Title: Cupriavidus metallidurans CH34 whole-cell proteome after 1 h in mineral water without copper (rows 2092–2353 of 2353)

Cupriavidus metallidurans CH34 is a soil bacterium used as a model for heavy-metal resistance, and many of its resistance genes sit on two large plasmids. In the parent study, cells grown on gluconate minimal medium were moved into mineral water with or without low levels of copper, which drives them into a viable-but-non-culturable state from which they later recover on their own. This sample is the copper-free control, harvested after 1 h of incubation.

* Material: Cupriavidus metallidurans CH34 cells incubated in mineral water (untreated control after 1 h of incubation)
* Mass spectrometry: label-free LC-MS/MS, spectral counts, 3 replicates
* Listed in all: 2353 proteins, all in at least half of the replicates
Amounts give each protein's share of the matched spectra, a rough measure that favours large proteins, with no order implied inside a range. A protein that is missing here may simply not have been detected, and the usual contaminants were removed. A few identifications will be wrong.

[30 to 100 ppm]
Gene,Name
arsC3,Putative arsenate reductase or related protein (Glutaredoxin family)
catB,Chloromuconate cycloisomerase
copI,"Blue (Type 1) copper domain protein, CopI putative oxido-reductase protein involved in Cu(II)/Cu(I) resistance"
eutB,"Ethanolamine ammonia-lyase, large subunit, heavy chain"
pcaG,"Protocatechuate (Dihydroxy benzoate) 3,4-dioxygenase, alpha subunit"
pelC,Uncharacterized protein
ptsH,Phosphocarrier protein (HPr)
Rmet_0343,Putative transcriptional regulator
Rmet_0460,Pyridoxal-dependent decarboxylase
Rmet_0755,Putative glycosyl transferase (LPS biosynthesis-related)
Rmet_0905,Putative metallo-dependent phosphoesterase
Rmet_1778,Bleomycin resistance protein
Rmet_2434,7-methyl-GTP pyrophosphatase
Rmet_3208,"Putative saccharopine dehydrogenase (NADP+,L-glutamate-forming)"
Rmet_3252,Transport permease protein
Rmet_3552,4HBT domain-containing protein
Rmet_4193,DUF4433 domain-containing protein
Rmet_4453,"Transcriptional regulator, TraR/DksA family"
Rmet_4950,"Putative transcriptional regulator, LacI family"
Rmet_5062,"Hydroxyquinol 1,2-dioxygenase"
Rmet_5244,Major facilitator superfamily protein
Rmet_5308,zf-TFIIB domain-containing protein
rnhA,Ribonuclease H
rpmJ,Large ribosomal subunit protein bL36
ygbJ,"Putative dehydrogenase, with NAD(P)-binding Rossmann-fold domain"
zniA,Heavy metal cation tricomponent efflux efflux pump ZniA (CzcA-like)

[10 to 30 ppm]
Symbol,Protein
acrD,Efflux pump membrane transporter
acrR,DNA-binding transcriptional repressor
acxA,Acetone carboxylase beta subunit
acxB,Acetone carboxylase alpha subunit (Or Hydantoinase B/oxoprolinase)
agrR,DNA-binding response regulator in two-component regulatory system with AgrS
apbE,FAD:protein FMN transferase
bcsA,Cellulose synthase catalytic subunit
bimB1,Negative regulation of plasmid gene expression transcriptional repressor activity
bioC,Malonyl-[acyl-carrier protein] O-methyltransferase
boxA,Benzoyl-CoA oxygenase component A
catC,Muconolactone Delta-isomerase
cbbR1,RuBisCO operon transcriptional regulator
cobQ,Cobyric acid synthase
copA2,"Copper resistance protein A, multi-copper oxidase"
coq7,3-demethoxyubiquinol 3-hydroxylase
corC,Magnesium and cobalt efflux protein CorC
coxD,"Putative carbon monoxide dehydrogenase accessory protein, putative chaperone-like ATPase, involved in protein complex assembly"
crtB,Phytoene synthase
ctaA,Cytochrome c oxidase assembly
czcC,Cobalt-zinc-cadmium resistance protein CzcC
dehH2,Haloacetate dehalogenase
dehII,(S)-2-haloacid dehalogenase
dnaA,Chromosomal replication initiator protein DnaA
dus,tRNA-dihydrouridine(20/20a) synthase
exbD1,Biopolymer transport protein
fabA,"Beta-hydroxyacyl-(Acyl-carrier-protein) dehydratase, FabA/FabZ"
fdsR,Transcriptional regulator of formate dehydrogenase operon
galM,Aldose 1-epimerase
glnD,Bifunctional uridylyltransferase/uridylyl-removing enzyme
gltP2,"Dicarboxylate/amino acid:cation (Na+ or H+) symporter, DAACS family"
gspJ,General secretion pathway protein J
gspK,Type II secretion system protein K
gspM,General secretion pathway protein M
gspN,General secretion pathway protein N
hda,ATPase regulatory factor involved in DnaA inactivation
hrpA,ATP-dependent helicase
hyfG,Hydrogenase-4 component G
hyi,Hydroxypyruvate isomerase
infA3/infA1,Translation initiation factor IF-1 3
iscA,Iron-binding protein IscA
iscR,Transcriptional regulator of iron sulfur clusterassembly
kdpD,Histidine kinase
lgt,Phosphatidylglycerol--prolipoprotein diacylglyceryl transferase
lipA,Lipoyl synthase
livF6,"Leucine/isoleucine/valine transporter subunit, ATP-binding component of ABC superfamily"
livH2,"Leucine/isoleucine/valine transporter subunit, membrane component of ABC superfamily"
livM2,"Leucine/isoleucine/valine transporter subunit, membrane component of ABC superfamily"
lysR,"Transcriptional regulator, LysR-family"
lytT,Response regulator containing a LytTR DNA-binding domain
mdtD,Multidrug efflux system protein drug resistance MFS transporter EmrB/QacA subfamily
merP,Periplasmic mercury ion-binding protein
moaA,"GTP 3',8-cyclase"
mtgA,Biosynthetic peptidoglycan transglycosylase
murB,UDP-N-acetylenolpyruvoylglucosamine reductase
nadD,Probable nicotinate-nucleotide adenylyltransferase
napB,"Periplasmic nitrate reductase, electron transfer subunit"
nodJ,Transport permease protein
nudJ,Phosphatase NudJ
ocd,Ornithine cyclodeaminase (OCD)
ompP2,Outer membrane protein (Porin involved in diffusion of small hydrophilic molecules)
phhS,Sensor protein QseC
phnJ,Alpha-D-ribose 1-methylphosphonate 5-phosphate C-P lyase
phyC,Phenol hydroxylase P3 protein (Phenol 2-monooxygenase P3 component)
phyD,Phenol hydroxylase P4 protein (Phenol 2-monooxygenase P4 component)
ptxR,"Transcriptional regulator, LysR family, acts on the phosphonate ptx genes"
queE,7-carboxy-7-deazaguanine synthase
rlmN,Dual-specificity RNA methyltransferase RlmN
rluC,Pseudouridine synthase
Rmet_0004,Restriction endonuclease
Rmet_0062,Putative allophanate hydrolase subunit 1
Rmet_0080,Enoyl-CoA hydratase (ECH)
Rmet_0091,Response regulator without effector domain
Rmet_0099,Dehydrogenase/reductase oxidoreductase protein
Rmet_0102,"Transcriptional regulator, MerR-family"
Rmet_0141,Pyrimidine 5-nucleotidase
Rmet_0235,Transmembrane protein
Rmet_0308,Probable glutathione-regulated potassium-efflux system k+/h+ antiporter transmembrane protein Kef-type K+ transport system
Rmet_0339,"Monooxygenase, FAD-binding:FAD dependent oxidoreductase"
Rmet_0351,"Transcriptional regulator, TetR-family"
Rmet_0376,CxxC_CXXC_SSSS domain-containing protein
Rmet_0384,"Putative transcriptional regulator, TetR/AcrR-family"
Rmet_0392,"ABC-type nitrate/sulfonate/bicarbonate transport system, periplasmic component: TauT family"
Rmet_0431,Uncharacterized protein
Rmet_0433,Nucleoside-diphosphate-sugar pyrophosphorylase
Rmet_0464,Sensor protein QseC
Rmet_0474,Putative lipidA core O-antigen ligase transmembrane protein
Rmet_0487,"Zinc metalloprotease, peptidase family M48"
Rmet_0525,t(6)A37 threonylcarbamoyladenosine biosynthesis protein TsaE
Rmet_0561,Putative tyrosine/serine phosphatase
Rmet_0674,General substrate transporter:Major facilitator superfamily MFS_1
Rmet_0752,Putative NTP pyrophosphohydrolase (Oxidative damage repair enzyme) MutT/nudix family
Rmet_0838,PKHD-type hydroxylase Rmet_0838
Rmet_0860,Uncharacterized protein
Rmet_0900,DUF924 domain-containing protein
Rmet_1042,Mg-dependent DNase (TatD family)
Rmet_1086,3-methyladenine DNA glycosylase/8-oxoguanine DNA glycosylase
Rmet_1137,Glutathione S-transferase-like protein
Rmet_1179,Uncharacterized protein
Rmet_1225,Alpha/beta hydrolase fold protein
Rmet_1307,Membrane protein involved in aromatic hydrocarbon degradation (TbuX/FadL-like)(Belongs to CMGI-2)
Rmet_1323,Heme-binding protein
Rmet_1354,Purine nucleoside phosphorylase
Rmet_1454,NfeD domain-containing protein
Rmet_1569,DUF2239 family protein
Rmet_1601,"Regulatory protein, MarR family"
Rmet_1605,"Transcriptional regulatory protein, LysR family"
Rmet_1609,"Transcriptional regulator, GntR family"
Rmet_1627,DNA-binding response regulator in two-component regulatory system
Rmet_1630,Potassium-efflux system protein
Rmet_1710,Outer membrane heavy metal efflux protein
Rmet_1772,GCN5-related N-acetyltransferase
Rmet_1807,ADP-glucose pyrophosphorylase
Rmet_1841,4-hydroxybenzoyl-CoA thioesterase
Rmet_1860,"ABC-type transporter, permease component"
Rmet_1920,Isochorismatase hydrolase
Rmet_2026,RND efflux system (NodT family)
Rmet_2117,L-isoaspartyl protein carboxyl methyltransferase
Rmet_2141,Predicted esterase of the alpha-beta hydrolase superfamily
Rmet_2165,Uncharacterized protein
Rmet_2166,7-cyano-7-deazaguanine synthase
Rmet_2199,Acyl-CoA dehydrogenase-like protein
Rmet_2213,"Cob(II)yrinic acid a,c-diamide reductase (BluB-like)"
Rmet_2216,Cysteine dioxygenase type I
Rmet_2287,DUF305 domain-containing protein
Rmet_2399,Intracellular sulfur oxidation DsrE/DsrF family protein
Rmet_2435,Predicted methyltransferase
Rmet_2447,Na+/H+ antiporter NhaD or related arsenite permease transmembrane protein
Rmet_2497,Spermidine synthase-like protein
Rmet_2507,"Transcriptional regulator, GntR family"
Rmet_2585,Acetate CoA-transferase YdiF
Rmet_2652,"Transcriptional regulator, IclR-family"
Rmet_2743,UPF0301 protein Rmet_2743
Rmet_2860,Nucleoside-diphosphate-sugar epimerase
Rmet_2898,DUF192 domain-containing protein
Rmet_2916,Deoxynucleoside kinase
Rmet_3079,"Transcriptional regulator, LysR-family"
Rmet_3098,Prolyl 4-hydroxylase
Rmet_3146,"Transcriptional regulator, MarR-family"
Rmet_3147,Lipoprotein
Rmet_3149,"Transcriptional regulator, TetR-family"
Rmet_3215,AMP-dependant long-chain-fatty-acid-CoA ligase
Rmet_3239,Transmembrane protein
Rmet_3245,UPF0056 inner membrane protein
Rmet_3251,Putative DNA-binding transcriptional regulator (BolA-like protein)
Rmet_3319,Putative dehydrogenase/oxygenase subunit (Flavoprotein)
Rmet_3356,"ATP-binding region, ATPase-like protein"
Rmet_3375,"Transcriptional regulator, TetR-family"
Rmet_3380,Ca2+ sensor (EF-Hand superfamily)
Rmet_3410,TIGR00374 family protein
Rmet_3458,DUF4178 domain-containing protein
Rmet_3527,Ornithine cyclodeaminase
Rmet_3542,Maltoporin
Rmet_3722,CMP/dCMP deaminase
Rmet_3776,Alpha/beta hydrolase
Rmet_3893,Putative transcriptional regulator
Rmet_3898,MmgE/PrpD family protein
Rmet_3899,Acyl-CoA dehydrogenase
Rmet_3901,Transcriptional regulator
Rmet_3945,Uncharacterized protein
Rmet_3950,Permease of the major facilitator superfamily
Rmet_3971,"Putative chemotaxis MCP methyltransferase, CheR-type"
Rmet_3972,Putative chemotaxis signal transduction protein (CheW)
Rmet_4051,Putative glutathione S-transferase
Rmet_4125,DUF1579 domain-containing protein
Rmet_4142,"Putative transcriptional regulator, IclR family"
Rmet_4186,Putative hydrolase of the alpha/beta superfamily
Rmet_4197,Short-chain dehydrogenase/reductase SDR
Rmet_4202,"Transcriptional regulator, LysR family"
Rmet_4225,Enoyl-CoA hydratase
Rmet_4271,"Transcriptional regulator, IclR family"
Rmet_4307,"Transcriptional regulator, TetR family"
Rmet_4312,"Transcriptional regulator, BadM/Rrf2 family"
Rmet_4459,"NADP oxidoreductase, coenzyme F420-dependent:6-phosphogluconate dehydrogenase, NAD-binding"
Rmet_4515,"Sensor kinase (Sensor kinase, two-component system)"
Rmet_4525,DUF58 domain-containing protein
Rmet_4586,DUF3108 domain-containing protein
Rmet_4593,Polysaccharide deacetylase
Rmet_4603,"Transcriptional regulator, GntR family"
Rmet_4614,Short-chain dehydrogenase/reductase SDR
Rmet_4653,Putative metal-dependent amidohydrolase with the TIM-barrel fold
Rmet_4760,Putative transcriptional regulator
Rmet_4846,"Putative TRAP-type C4-dicarboxylate transport system, periplasmic component"
Rmet_4854,"Putative two component transcriptional regulator, LuxR family"
Rmet_4855,Histidine kinase
Rmet_4858,DUF465 domain-containing protein
Rmet_4887,"Putative transcriptional regulator, TetR family"
Rmet_4944,BON domain-containing protein
Rmet_4949,Acyl-CoA synthetase
Rmet_4986,"Two component transcriptional regulator, LuxR family"
Rmet_4995,CENP-V/GFA domain-containing protein
Rmet_5095,Malate/L-sulfolactate dehydrogenase
Rmet_5100,"Transcriptional regulator, GntR family"
Rmet_5106,"Transcriptional regulator, LysR family"
Rmet_5189,VOC domain-containing protein
Rmet_5200,Putative glyoxalase/bleomycin resistance protein/dihydroxybiphenyl dioxygenase
Rmet_5220,"Transcriptional regulator, LysR family"
Rmet_5247,"Transcriptional regulator, LysR family"
Rmet_5353,Putative_PNPOx domain-containing protein
Rmet_5387,DUF308 domain-containing protein
Rmet_5393,Histidine kinase
Rmet_5431,Enoyl-CoA hydratase/isomerase
Rmet_5434,"2-nitropropane dioxygenase, NPD"
Rmet_5470,"Transcriptional regulator, GntR family"
Rmet_5484,Uncharacterized protein
Rmet_5563,AAA_13 domain-containing protein
Rmet_5571,"Transcriptional regulator, LysR family"
Rmet_5577,DUF190 domain-containing protein
Rmet_5582,Uncharacterized protein
Rmet_5593,"Transcriptional regulator, TetR family"
Rmet_5597,Putative hydrolase of the alpha/beta superfamily
Rmet_5713,HPt domain-containing protein
Rmet_5830,DUF1653 domain-containing protein
Rmet_5934,BPL/LPL catalytic domain-containing protein
Rmet_5941,Uncharacterized protein
Rmet_5997,Cytosine deaminase-like metal-dependent amidohydrolase
Rmet_6066,Abasic site processing protein
Rmet_6256,Putative DNA circulation protein
Rmet_6272,Uncharacterized protein
Rmet_6319,RES domain-containing protein
Rmet_6395,Uncharacterized protein
rpoE,RNA polymerase sigma factor
rppH,RNA pyrophosphohydrolase
ruvB,Holliday junction branch migration complex subunit RuvB
sdaA,L-serine dehydratase
secE,Protein translocase subunit SecE
tatB,Sec-independent protein translocase protein TatB
tctA,Tricarboxylate transport protein TctA
thiO,Thiamine biosynthesis oxidoreductase
tolQ,Tol-Pal system protein TolQ
uspA13,Universal stress protein UspA family
vsrC,Response regulator VsrC transcription regulator protein NarL-family
ycgR,Flagellar brake protein YcgR
yhiR,Ribosomal RNA large subunit methyltransferase J
zneR,Two component transcriptional regulator
zneS,Histidine kinase
zniB,Membrane fusion protein heavy metal cation tricomponent efflux ZniB(CzcB-like)(RND-HME-MFP)